Arabidopsis thaliana At1g22440 (Alcohol dehydrogenase-like 2)

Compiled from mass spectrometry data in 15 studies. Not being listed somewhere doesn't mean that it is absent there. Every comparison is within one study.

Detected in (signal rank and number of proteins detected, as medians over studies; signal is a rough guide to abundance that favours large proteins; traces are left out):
  root [rank 710 of 5700 (6 studies, 440 to 1300)]
  seedling [rank 2800 of 6100 (5 studies, 2000 to 3400)]
  cell suspension culture [rank 3100 of 4800 (1 study)]

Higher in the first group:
  bpg2 mutant with heterozygous uS10c deletion vs wild type — 3-day-old Arabidopsis thaliana seedlings — 2.8× (n=3)
  nitrogen starvation vs control with nitrogen — Arabidopsis thaliana Col-0 plants — 3.2× (n=4)
  nitrogen starvation vs control with nitrogen, in atg5 knockout — Arabidopsis thaliana plants — 2.4× (n=4)
  nitrogen starvation vs control with nitrogen, in atg7 knockout — Arabidopsis thaliana plants — 2.3× (n=4)
  nitrogen starvation vs control with nitrogen, in atg8 nine-gene mutant — Arabidopsis thaliana plants — 2× (n=4)

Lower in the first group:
  proUBQ10::sfGFP-MfnG (OMY-producing) vs wild type — roots of 14-day-old Arabidopsis thaliana seedlings grown on MS Gelzan plates — 1.6× (n=3)
  snap33-1 mutant vs wild type — 12-day-old Arabidopsis thaliana seedlings — 1.9× (n=3)